== Sterol carrier protein 2 (SCP2) in Macaca fascicularis [A0A2K5WYV5] ==

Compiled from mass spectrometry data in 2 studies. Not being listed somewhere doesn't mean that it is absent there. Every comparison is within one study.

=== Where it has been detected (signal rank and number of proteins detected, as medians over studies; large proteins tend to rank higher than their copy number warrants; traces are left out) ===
spinal cord: #1600 of 5200 (1 study)
cerebral cortex: #1900 of 5300 (1 study)

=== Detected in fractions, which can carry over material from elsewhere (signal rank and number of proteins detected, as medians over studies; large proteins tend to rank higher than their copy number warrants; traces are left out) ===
cerebral cortex, synaptosomes: #1200 of 7900 (1 study)